== Hypaphorine ==

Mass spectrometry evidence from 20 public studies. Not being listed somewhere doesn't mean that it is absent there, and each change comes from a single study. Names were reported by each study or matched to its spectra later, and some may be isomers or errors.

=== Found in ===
* blood plasma (Homo sapiens) [8 studies]
* urine (Homo sapiens) [4 studies]
* stool (Homo sapiens) [2 studies]
* blood serum (Homo sapiens) [2 studies]
* feces (Homo sapiens) [2 studies]
* plant tissue (Amorpha fruticosa) [1 study]
* plant tissue (Boehmeria nivea) [1 study]
* plant tissue (Broussonetia papyrifera) [1 study]
* plant tissue (Cycas revoluta) [1 study]
* plant tissue (Erythrina variegata) [1 study]
* plant tissue (Ginkgo biloba) [1 study]
* saliva (Homo sapiens) [1 study]
* breast milk (Homo sapiens) [1 study]
* whole plant (Leonurus japonicus) [1 study]
* plant tissue (Opuntia dillenii) [1 study]
* blood (Papio) [1 study]
* plant tissue (Pleuropterus multiflorus) [1 study]
* several tissues (Pterocarpus macrocarpus) [1 study]
* root (Pueraria montana var. lobata) [1 study]
* plant tissue (Robinia pseudoacacia) [1 study]
* plant tissue (Scutellaria barbata) [1 study]
* seawater (microbial community) [1 study]